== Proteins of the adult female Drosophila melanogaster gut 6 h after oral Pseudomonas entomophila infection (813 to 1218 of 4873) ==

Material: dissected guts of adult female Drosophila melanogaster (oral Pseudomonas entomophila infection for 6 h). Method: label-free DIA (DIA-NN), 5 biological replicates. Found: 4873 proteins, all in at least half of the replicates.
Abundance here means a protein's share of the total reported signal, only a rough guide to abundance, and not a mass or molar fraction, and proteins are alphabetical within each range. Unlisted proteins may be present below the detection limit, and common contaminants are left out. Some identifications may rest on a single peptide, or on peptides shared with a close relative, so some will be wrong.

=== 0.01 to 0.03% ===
• 128up – Guanylate binding protein 128up
• 13506 – FI23916p1
• 26-29-p – 26-29kD-proteinase
• 38C.55 – Lysosomal Pro-X carboxypeptidase
• AANATL2 – Arylalkylamine N-acetyltransferase-like 2
• Abca3 – ATP binding cassette subfamily A, isoform B
• ABCB7 – ATP binding cassette subfamily B member 7, isoform A
• Abcd1 – ATP-binding cassette sub-family D member 1
• ACC – Acetyl-CoA carboxylase
• AcCoAS – Acetyl-coenzyme A synthetase
• Act5C – Actin-5C
• Adi1 – Acireductone dioxygenase
• Ae2 – Anion exchange protein
• Afg3l2 – AFG3 like matrix AAA peptidase subunit 2, isoform A
• ahcY – Adenosylhomocysteinase from Pseudomonas entomophila
• AhcyL1 – Adenosylhomocysteinase-like 1
• AhcyL2/AhcyL1 – Adenosylhomocysteinase-like 2
• AIF – Putative apoptosis-inducing factor 1, mitochondrial
• AIMP2 – Probable aminoacyl tRNA synthase complex-interacting multifunctional protein 2
• Akap200 – A-kinase anchor protein 200
• Aldh7A1 – Aldehyde dehydrogenase (NAD(+))
• ALiX – ALG-2 interacting protein X
• Alp6 – Alkaline phosphatase
• alpha-PheRS – Phenylalanine--tRNA ligase alpha subunit
• AMPdeam – AMP deaminase
• Amph – Endophilin-A
• Ank2 – Ankyrin 2, isoform U
• anon-37B-2 – Calcium load-activated calcium channel
• anon-WO02059370.13 – Carboxypeptidase
• AP-1gamma – AP-1 complex subunit gamma
• Aprt – Adenine phosphoribosyltransferase
• Ar4 – LD24696p
• Arc42 – Short-chain specific acyl-CoA dehydrogenase, mitochondrial
• Argl – Argininosuccinate lyase, isoform B
• Arl8 – ADP-ribosylation factor-like protein 8
• Arpc1 – Actin-related protein 2/3 complex subunit
• ATP6AP2 – ATPase H(+)-transporting accessory protein 2
• ATPCL – ATP-citrate synthase
• atpD – ATP synthase subunit beta from Pseudomonas entomophila
• atpG – ATP synthase gamma chain from Pseudomonas entomophila
• ATPsynCF6 – ATP synthase-coupling factor 6, mitochondrial
• Bacc – Bacchus
• Bace – Beta-site APP-cleaving enzyme, isoform A
• bbc – Bb in a boxcar, isoform C
• BcDNA:GH18955 – GH18955p
• BcDNA:RE57454 – GEO12560p1
• bel – ATP-dependent RNA helicase bel
• ben – Ubiquitin-conjugating enzyme E2 N
• BEST:GH09876 – GH09876p
• beta'COP – Coatomer subunit beta'
• betaCOP – Coatomer subunit beta
• bonsai – Small ribosomal subunit protein uS15m
• bor – ATPase family AAA domain-containing protein 3A homolog
• bsf – Bicoid stability factor
• BVR – TA01656p1
• CAH1 – Carbonic anhydrase
• CaMKII – Calcium/calmodulin-dependent protein kinase type II alpha chain
• Cand1 – Cullin-associated NEDD8-dissociated protein 1
• CAP – CAP, isoform AC
• CCT3 – T-complex protein 1 subunit gamma
• CCT7 – T-complex protein 1 subunit eta
• CG10727 – Uncharacterized protein, isoform A
• CG117799 – Mitochondrial import inner membrane translocase subunit TIM44
• CG13364 – Translation machinery-associated protein 7 homolog
• CG1354 – Obg-like ATPase 1
• CG13657 – IP12282p
• CG15018 – LP22879p
• CG3760 – Protein CDV3 homolog
• CG3950 – Uncharacterized protein, isoform T
• CG45076 – Uncharacterized protein CG45076
• CG4928 – UNC93-like protein
• CG7194 – Cyclic GMP-AMP synthase-like protein
• CG8635 – Zinc finger CCCH domain-containing protein 15 homolog
• CG8907-RB – FI19927p1
• cher – Filamin-A
• CkIalpha – Casein kinase I isoform alpha
• CkIIalpha – Casein kinase II subunit alpha
• clu – Protein clueless
• Cmpk – UMP-CMP kinase
• cni – Protein cornichon
• Cnx99A – Calnexin 99A, isoform A
• Cog7 – Conserved oligomeric Golgi complex subunit 7
• cora – Protein 4.1 homolog
• COX5A – Cytochrome c oxidase subunit 5A, mitochondrial
• COX5B – Cytochrome c oxidase subunit 5B, isoform A
• cpa – F-actin-capping protein subunit alpha
• cpb – F-actin-capping protein subunit beta
• CRAT – Carnitine O-Acetyl-Transferase, isoform A
• CREG – Cellular repressor of E1A-stimulated genes, isoform A
• ctp – Dynein light chain 1, cytoplasmic
• Cyp12a5 – Probable cytochrome P450 12a5, mitochondrial
• Cyp12c1 – Probable cytochrome P450 12c1, mitochondrial
• Cyp28a5 – Probable cytochrome P450 28a5
• Cyp4d1 – Cytochrome P450 4d1
• Cyp4p1 – Cytochrome P450 4p1
• Cyp6g1 – Cytochrome P450 6g1
• D1 – Chromosomal protein D1
• Dad1 – Dolichyl-diphosphooligosaccharide--protein glycosyltransferase subunit DAD1
• dare – NADPH:adrenodoxin oxidoreductase, mitochondrial
• DCTN2-p50 – Dynactin subunit 2
• der – GTPase Der from Pseudomonas entomophila
• Dhc64C – Dynein heavy chain, cytoplasmic
• Dlic – Dynein light intermediate chain
• Dmel\CG10116 – Lipase domain-containing protein
• Dmel\CG10300 – CRAL-TRIO domain-containing protein
• Dmel\CG10472 – RE65433p
• Dmel\CG10527 – Farnesoic acid O-methyl transferase domain-containing protein
• Dmel\CG10912 – GH07575p
• Dmel\CG11034 – Venom dipeptidyl peptidase 4
• Dmel\CG11200 – Carbonyl reductase, isoform A
• Dmel\CG11267 – 10 kDa heat shock protein, mitochondrial
• Dmel\CG11444 – GM14292p
• Dmel\CG11737 – RE12402p
• Dmel\CG11857 – Uncharacterized protein, isoform C
• Dmel\CG12065 – Uncharacterized protein, isoform G
• Dmel\CG1213 – GH17672p
• Dmel\CG13284 – RE48687p
• Dmel\CG13659 – IP11858p
• Dmel\CG13850 – GH07286p
• Dmel\CG13893 – RE68566p
• Dmel\CG14657 – LD28447p
• Dmel\CG1635 – LD44914p
• Dmel\CG16749 – RE08710p
• Dmel\CG16986 – GEO12033p1
• Dmel\CG17224 – FI09636p
• Dmel\CG17593 – PAT complex subunit CCDC47
• Dmel\CG1824 – Mitochondrial potassium channel ATP-binding subunit
• Dmel\CG1890 – Tubulin-specific chaperone A
• Dmel\CG1902 – SD04017p
• Dmel\CG2681 – E3 ubiquitin-protein ligase
• Dmel\CG2915 – Zinc carboxypeptidase A 1
• Dmel\CG30376 – AT13886p
• Dmel\CG30392 – Uncharacterized protein, isoform A
• Dmel\CG3106 – GH10201p
• Dmel\CG31098 – CHK domain-containing protein
• Dmel\CG31548 – Ketoreductase domain-containing protein
• Dmel\CG31810 – RE06583p
• Dmel\CG32719 – DUF4729 domain-containing protein
• Dmel\CG3841 – Carboxylic ester hydrolase
• Dmel\CG3906 – GH08205p
• Dmel\CG4115 – LD12305p
• Dmel\CG4607 – RH58543p
• Dmel\CG4752 – FI03324p
• Dmel\CG4872 – Ketimine reductase mu-crystallin
• Dmel\CG5023 – GH21596p
• Dmel\CG5510 – RE50040p
• Dmel\CG5618 – LP10922p
• Dmel\CG5946 – NADH-cytochrome b5 reductase
• Dmel\CG5986 – Replication stress response regulator SDE2
• Dmel\CG6028 – GH23390p
• Dmel\CG6299 – RH52220p
• Dmel\CG6484 – GH21490p
• Dmel\CG7966 – Methanethiol oxidase
• Dmel\CG8003 – LD35289p
• Dmel\CG8778 – SD19268p
• Dmel\CG8785 – GH04538p
• Dmel\CG8839 – LD05247p
• Dmel\CG8888 – GH26015p
• Dmel\CG9281 – ATP-binding cassette sub-family F member 2
• Dmel\CG9512 – GH11762p
• Dmel\CG9839 – LD40589p
• dnaK – Chaperone protein DnaK from Pseudomonas entomophila
• Ech1
• Eglp4 – Entomoglyceroporin 4, isoform F
• eIF2Bdelta – Eukaryotic translation initiation factor 2B subunit delta, isoform A
• eIF3j – Eukaryotic translation initiation factor 3 subunit J
• eIF4E1 – Eukaryotic translation initiation factor 4E1
• EMC2B – ER membrane protein complex subunit 2
• eno – Enolase from Pseudomonas entomophila
• Ent2 – Equilibrative nucleoside transporter 2, isoform A
• etaTry – Trypsin eta
• Faf2 – Fas-associated factor 2, isoform A
• Fas2 – Fasciclin-2
• fbp – Fructose-bisphosphatase
• FeCh – Ferrochelatase, mitochondrial
• Fkbp59 – FK506-binding protein 59
• Fundc1 – RE45833p
• Gal – Beta-galactosidase
• Galk – GH11113p
• Galphao/Galphai/Galphas – G protein alpha o subunit
• gammaCOP – Coatomer subunit gamma
• GCS2beta – Glucosidase 2 subunit beta
• Gel – Gelsolin
• Gfat2 – Glutamine--fructose-6-phosphate transaminase (isomerizing)
• Gk1 – Glycerol kinase
• Gk2 – Glycerol kinase
• Glo1 – Lactoylglutathione lyase
• glpK – Glycerol kinase from Pseudomonas entomophila
• Gmppb – Mannose-1-phosphate guanylyltransferase catalytic subunit beta
• Gpo1 – Glycerol-3-phosphate dehydrogenase
• GstD7/GstD4/GstD2 – Glutathione S-transferase D7
• GstE10 – Glutathione S transferase E10, isoform A
• GstE12 – Glutathione S transferase E12, isoform A
• hdly – Hadley, isoform B
• Hex-A – Phosphotransferase
• Hexo2 – Beta-N-acetylhexosaminidase
• hisG – ATP phosphoribosyltransferase from Pseudomonas entomophila
• hmgA – Homogentisate 1,2-dioxygenase from Pseudomonas entomophila
• HmgD/HmgZ – High mobility group protein D
• Hmu – Adipocyte plasma membrane-associated protein Hemomucin
• HnRNP-K – Heterogeneous nuclear ribonucleoprotein K, isoform C
• Hrb98DE/Hrb87F – Heterogeneous nuclear ribonucleoprotein A1
• Hsdl2 – Hydroxysteroid dehydrogenase-like protein 2
• HspB8 – RE23625p
• Idgf4 – Chitinase-like protein Idgf4
• IleRS – Isoleucine--tRNA ligase
• Imp – IGF-II mRNA-binding protein, isoform L
• Indy – Protein I'm not dead yet
• Inx2 – Innexin inx2
• JhI-26 – Juvenile hormone-inducible protein 26
• Jon44E – Jonah 44E, isoform A
• Kap-alpha3 – Importin subunit alpha
• Karybeta3 – FI07923p
• katG – Catalase-peroxidase from Pseudomonas entomophila
• kermit – GH21964p
• Klc – Kinesin light chain
• kra – Protein krasavietz
• Kyat – FI04487p
• l(3)73Ah – Lethal (3) 73Ah, isoform A
• L2HGDH – L-2-hydroxyglutarate dehydrogenase, mitochondrial
• La – La protein homolog
• LanA – Laminin subunit alpha
• larp – La-related protein 1
• Ldh – L-lactate dehydrogenase
• Letm1 – Mitochondrial proton/calcium exchanger protein
• LeuRS – Leucine--tRNA ligase
• lig – Protein lingerer
• LManIII – Alpha-mannosidase
• Lon – Lon protease homolog, mitochondrial
• lptD – LPS-assembly protein LptD from Pseudomonas entomophila
• Lsp2 – Larval serum protein 2
• Mal-A2 – Maltase A2
• Mal-A7 – Alpha-glucosidase
• Map205 – 205 kDa microtubule-associated protein
• Marc – FI02892p
• Mccc1 – GM14617p
• Mdr49 – Multidrug resistance protein homolog 49
• Mdr50 – ABC-type xenobiotic transporter
• Mecr – Enoyl-[acyl-carrier-protein] reductase, mitochondrial
• meep – Meep
• meigo – Solute carrier family 35 member B1 homolog
• Men-b – Malic enzyme
• metK – S-adenosylmethionine synthase from Pseudomonas entomophila
• MetRS – Methionine--tRNA ligase, cytoplasmic
• mge – Mitochondrial import receptor subunit TOM22 homolog
• mgr – Prefoldin subunit 3
• Mic26-27 – MICOS complex subunit
• Mipp1 – Multiple inositol polyphosphate phosphatase 1
• MME1/colt – Mitochondrial magnesium exporter 1
• Mo25 – Protein Mo25
• Mov10 – RNA helicase
• mRpL15 – 39S ribosomal protein L15, mitochondrial
• mRpL2 – Mitochondrial ribosomal protein L2
• mRpL51 – Large ribosomal subunit protein mL51
• MSBP – LD12946p
• msk – D-Importin 7/RanBP7
• mt:CoI – Cytochrome c oxidase subunit 1
• mt:ND3 – NADH-ubiquinone oxidoreductase chain 3
• Mtch – LD43650p
• MtnA – Metallothionein-1
• mus201 – FI23547p1
• Naa15-16 – N(Alpha)-acetyltransferase 15/16, isoform A
• ND-B15 – NADH dehydrogenase [ubiquinone] 1 beta subcomplex subunit 4
• ND-PDSW – NADH dehydrogenase [ubiquinone] 1 beta subcomplex subunit 10
• NHP2 – H/ACA ribonucleoprotein complex subunit 2
• Nipsnap – Protein NipSnap
• Nop56 – Nucleolar protein 56
• Nop60B – H/ACA ribonucleoprotein complex subunit 4
• Nopp140 – Nopp140, isoform E
• Nsf2 – Vesicle-fusing ATPase 2
• nst – Phosphoacetylglucosamine mutase
• Nt5b – 5' nucleotidase B, isoform G
• Ntf-2 – NTF2-related export protein
• Oatp33Ea – Solute carrier organic anion transporter family member
• Oatp33Eb – Organic anion transporting polypeptide 33Eb
• Osbp – Oxysterol-binding protein
• Ost48 – Dolichyl-diphosphooligosaccharide--protein glycosyltransferase 48 kDa subunit
• Paics – Bifunctional phosphoribosylaminoimidazole carboxylase/phosphoribosylaminoimidazole succinocarboxamide synthetase
• Pex11ab – Peroxin 11
• Pex14 – Peroxisomal membrane protein PEX14
• Pfk – ATP-dependent 6-phosphofructokinase
• Pgi – Glucose-6-phosphate isomerase
• pic – DNA damage-binding protein 1
• Pis – CDP-diacylglycerol--inositol 3-phosphatidyltransferase
• pix – Protein Pixie
• Pka-R2 – cAMP-dependent protein kinase type II regulatory subunit
• pnp – Polyribonucleotide nucleotidyltransferase from Pseudomonas entomophila
• Pp1-13C – Serine/threonine-protein phosphatase alpha-3 isoform
• Pp1alpha-96A/flw – Serine/threonine-protein phosphatase alpha-1 isoform
• Prestin – FI18412p1
• Prosalpha2 – Proteasome subunit alpha type-2
• Prosalpha4 – Proteasome subunit alpha type-7-1
• Prosbeta6 – Proteasome subunit beta type-1
• Prps – Ribose-phosphate diphosphokinase
• Prx4 – thioredoxin-dependent peroxiredoxin
• Prx5 – Peroxiredoxin-5
• PSEEN1744 – Putative 4-hydroxy-4-methyl-2-oxoglutarate aldolase from Pseudomonas entomophila
• PSEEN4469 – Nucleotide-binding protein PSEEN4469 from Pseudomonas entomophila
• pst – GH06117p
• pug – C-1-tetrahydrofolate synthase, cytoplasmic
• purA – Adenylosuccinate synthetase from Pseudomonas entomophila
• purH – Bifunctional purine biosynthesis protein PurH from Pseudomonas entomophila
• pyd3 – Beta-alanine synthase
• pyrC – Dihydroorotase from Pseudomonas entomophila
• Q9VKZ7_DROME – Nicalin
• QIL1 – MICOS complex subunit MIC13 homolog QIL1
• Rab18 – GH11193p
• Rab2 – Ras-related protein Rab-2
• Rab6 – Ras-related protein Rab6
• Rae1 – Protein Rae1
• Rala – Ras-related protein Ral-a
• Rbp1 – RNA-binding protein 1
• REG – LD45860p
• rin – AT27578p
• Rpi – Ribose-5-phosphate isomerase
• rplD – Large ribosomal subunit protein uL4 from Pseudomonas entomophila
• rplK – Large ribosomal subunit protein uL11 from Pseudomonas entomophila
• rplM – Large ribosomal subunit protein uL13 from Pseudomonas entomophila
• rplX – Large ribosomal subunit protein uL24 from Pseudomonas entomophila
• rpmD – Large ribosomal subunit protein uL30 from Pseudomonas entomophila
• rpmI – Large ribosomal subunit protein bL35 from Pseudomonas entomophila
• Rpn1 – 26S proteasome non-ATPase regulatory subunit 2
• Rpn10 – 26S proteasome non-ATPase regulatory subunit 4
• Rpn11 – 26S proteasome non-ATPase regulatory subunit 14
• Rpn13 – Proteasomal ubiquitin receptor ADRM1 homolog
• Rpn5 – GH11341p
• Rpn6 – 26S proteasome non-ATPase regulatory subunit 11
• Rpn7 – 26S proteasome non-ATPase regulatory subunit 6
• Rpn8 – 26S proteasome non-ATPase regulatory subunit 7
• Rpn9 – 26S proteasome non-ATPase regulatory subunit 13
• rpoA – DNA-directed RNA polymerase subunit alpha from Pseudomonas entomophila
• rpoB – DNA-directed RNA polymerase subunit beta from Pseudomonas entomophila
• rpoC – DNA-directed RNA polymerase subunit beta' from Pseudomonas entomophila
• RpS12 – Small ribosomal subunit protein eS12
• RpS21 – Small ribosomal subunit protein eS21
• rpsJ – Small ribosomal subunit protein uS10 from Pseudomonas entomophila
• rpsS – Small ribosomal subunit protein uS19 from Pseudomonas entomophila
• Rpt1 – 26S proteasome regulatory subunit 7
• Rpt3 – 26S proteasome regulatory complex subunit p48A
• Rpt4 – Regulatory particle triple-A ATPase 4
• Saf-B – Scaffold attachment factor B, isoform B
• Sar1 – small monomeric GTPase
• Sbds – Ribosome maturation protein SBDS
• Sc2 – Very-long-chain enoyl-CoA reductase
• Scot – Succinyl-CoA:3-ketoacid-coenzyme A transferase, mitochondrial
• ScpX – Sterol carrier protein 2
• Sdb – SAXO downstream of blistered
• Sec22 – Secretory 22, isoform B
• Sec23 – Protein transport protein SEC23
• Sec24CD – Secretory 24CD, isoform C
• SF2 – Splicing factor, arginine/serine-rich 1
• Sfxn1-3 – Sideroflexin-1-3
• SH3PX1 – Sorting nexin
• shi – Dynamin
• shot – Short stop, isoform H
• shrb – Charged multivesicular body protein 4
• slif – LD37241p
• SmD2 – Probable small nuclear ribonucleoprotein Sm D2
• SmE – Probable small nuclear ribonucleoprotein E
• Snx1 – FI18122p1
• Spase25 – Signal peptidase complex subunit 2
• Spn42Da – Serpin 4
• Spp – SD07518p
• Sps1 – Inactive selenide, water dikinase-like protein
• Srlp – LP03547p
• Srp14 – Signal recognition particle 14 kDa protein
• Srp72 – Signal recognition particle subunit SRP72
• SrpRalpha – Signal recognition particle receptor subunit alpha homolog
• Ssadh – Succinate-semialdehyde dehydrogenase
• Ssb-c31a – RNA polymerase II transcriptional coactivator
• stck – LIM domain-containing protein
• ste24a – CAAX prenyl protease
• Stip1 – Stress-induced-phosphoprotein 1
• Stt3A – Dolichyl-diphosphooligosaccharide--protein glycotransferase
• Stt3B – Dolichyl-diphosphooligosaccharide--protein glycotransferase
• Sumo – Small ubiquitin-related modifier
• sun – Protein stunted
• Syp – Syncrip, isoform Q
• Taf2 – Transcription initiation factor TFIID subunit 2
• Tep4 – Thioester-containing protein 4, isoform C
• TFAM – Mitochondrial transcription factor A, isoform B
• ThrRS – Threonine--tRNA ligase
• tolB – Tol-Pal system protein TolB from Pseudomonas entomophila
• Tom20 – LD34461p
• Tps1 – BcDNA.GH08860
• TrpRS – Tryptophan--tRNA ligase
• Txl – AT08565p
• TyrRS – Tyrosine--tRNA ligase
• tzn – Tenzing norgay, isoform C
• UGP – UTP--glucose-1-phosphate uridylyltransferase
• Ugt37A3 – UDP-glycosyltransferase family 37 member A3
• UQCR-6.4 – GEO11443p1
• Uro – Uricase
• veil – 5'-nucleotidase
• veli – Protein lin-7 homolog
• Vha14-1 – V-type proton ATPase subunit F 1
• VhaAC45 – V-type proton ATPase subunit S1
• VhaM9.7-b – V-type proton ATPase subunit
• Vps35 – Vacuolar protein sorting-associated protein 35
• Wbp2 – WW domain binding protein 2, isoform E
• wrd – Well-rounded, isoform B
• Yif1 – Yip1d-interacting factor 1, isoform C
• YME1L – ATP-dependent zinc metalloprotease YME1L
• Zasp66 – Z band alternatively spliced PDZ-motif protein 66, isoform E
• Zip99C – Zinc transporter ZIP13 homolog
• zormin – Zormin, isoform J